cwlO, Peptidoglycan DL-endopeptidase CwlO, Bacillus subtilis

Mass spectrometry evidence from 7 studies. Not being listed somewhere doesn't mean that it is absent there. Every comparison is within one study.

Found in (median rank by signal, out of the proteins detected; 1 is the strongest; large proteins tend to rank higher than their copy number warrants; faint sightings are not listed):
- cultured cells | no. 830 of 1700 (6 studies, 600 to 1100)
- pellicle biofilm | no. 1600 of 2500 (1 study)

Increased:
- 30 min at 54 °C vs before heat shock, ymcA deletion [Bacillus subtilis cultures grown in LB medium at 37 °C]: 2-fold (n=3)
- transition phase vs late exponential phase, (p)ppGpp0 mutant [Bacillus subtilis 168 cells grown in LB]: 1.7-fold (n=4)

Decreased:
- 75 g/L surfactin (10 min) vs untreated [Bacillus subtilis strain 168 (KM0) cells grown in mineral salt medium]: 1.9-fold (n=3)